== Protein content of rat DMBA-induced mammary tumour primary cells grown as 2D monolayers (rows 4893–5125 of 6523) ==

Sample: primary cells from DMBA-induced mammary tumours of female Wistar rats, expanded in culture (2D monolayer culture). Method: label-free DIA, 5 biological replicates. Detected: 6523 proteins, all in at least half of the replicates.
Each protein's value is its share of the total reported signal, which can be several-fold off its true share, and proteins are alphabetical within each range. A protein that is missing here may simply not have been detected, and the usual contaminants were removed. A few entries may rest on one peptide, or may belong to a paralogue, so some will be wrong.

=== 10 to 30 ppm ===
* AABR07062154.1
* Abcg3l4
* Abhd17a
* Abitram
* AC109542.1
* Acin1
* Actr6
* Adat3
* Adcy7
* Adgre5
* Akap10
* Akap17a
* Alg8
* Anks1a
* Anxa10
* Ap4m1
* Aplp2
* Aqr
* Arhgap24
* Arhgap30
* Asf1b
* Atg16l1
* Atp8b2
* Avl9
* Bach1
* Bicd1
* C5h1orf50
* C7h8orf33
* Cab39l
* Card19
* Casp12
* Ccdc126
* Ccn2
* Ccnl1
* Ccpg1
* Cd2ap
* Cdan1
* Cebpzos
* Cep170b
* Cep43
* Cetn2
* Chac2
* Chst11
* Ciao3
* Ckap2
* Cog3
* Creb1
* Crtc1
* Cryl1
* Crym
* Csgalnact1
* Ctdnep1
* Ctu1
* Ctu2
* Cul7
* Cxcl3
* Dda1
* Dennd5a
* Derl2
* Dgkq
* Dhx16
* Dhx38
* Dmxl1
* Dnajc17
* Dph6
* Dse
* Ebf1
* Efcab14
* Efs
* Enpp1
* Exosc9
* FAM120C
* Fam234a
* Fbln1
* Fgfr1
* Fmc1
* Gadd45gip1
* Galnt10
* Gas7
* Gatad2a
* Get1
* Gle1
* Gna14
* Golga7
* Gpkow
* Gpr89b
* Gpsm3
* Helz
* Hgf
* Hmgn3
* Hscb
* Ids
* Ifit2
* Ift27
* Igf1r
* Ino80c
* Ints7
* Iqsec2
* Itm2c
* Jmjd7
* Katna1
* Kctd5
* Kctd9
* Kif2c
* Kif7
* Klf4
* Klhdc10
* Klhl13
* Las1l
* Leo1
* Lmbrd2
* LOC100294508
* Lonp2
* Lrch3
* Lrrc45
* Maco1
* Maf1
* Mcat
* Mcl1
* Med4
* Medag
* Mettl16
* Mettl5
* Micall1
* Mmab
* Mocs3
* Mospd1
* Mrps10
* Mrtfb
* Msrb3
* Mtrr
* Naa80
* Naaa
* Nadk
* Ncoa5
* Nfkbia
* Nfxl1
* Nfyb
* Nhsl1
* Nxt1
* Obsl1
* Osbpl1a
* Osbpl5
* Pabpc1l
* Pacs2
* Paxx
* Pbk
* Pcif1
* Phactr4
* Phf23
* Phip
* Pink1
* Pltp
* Pold1
* Poln
* Ppp1r11
* Pptc7
* Prcc
* Ptn
* Ptprg
* Pxdc1
* Q505I4 – UPF0235 protein C15orf40 homolog
* Q66H24 – Uncharacterized protein C9orf40 homolog
* Q6AY72 – UPF0449 protein C19orf25 homolog
* Rab28
* Rasal2
* Rbsn
* Rchy1
* Retreg1
* Rexo4
* RGD1308134
* Rgl2
* Rilpl2
* Rint1
* Rnd3
* Rngtt
* Rpl22l1
* Rps27a-ps5
* Samd9
* Setd6
* Sidt2
* Slc17a5
* Slc20a2
* Slc25a25
* Slc25a32
* Slc35f6
* Slc41a1
* Slc9a6
* Smc6
* Smpdl3b
* Sp100
* Sphk1
* Srpk2
* Stag2
* Stard7
* Stk4
* Strada
* Stxbp2
* Surf2
* Syngr1
* Tacc2
* Tbc1d20
* Tbc1d8b
* Ten1
* Tgm2
* Tm2d2
* Tmem14c
* Tmem41a
* Tp53bp1
* Tpcn1
* Tprkb
* Triqk
* Trmt1l
* Tspan7
* Tssc4
* Ttf2
* Tut7
* Ubr1
* Uck1
* Ugt1a2
* Uxt
* Vwa8
* Wdr59
* Wdr89
* Wtap
* Wwc3
* Yaf2
* Zc3hc1
* Zcchc24
* Zfand6
* Zgpat
* Zmiz1
* Znrf2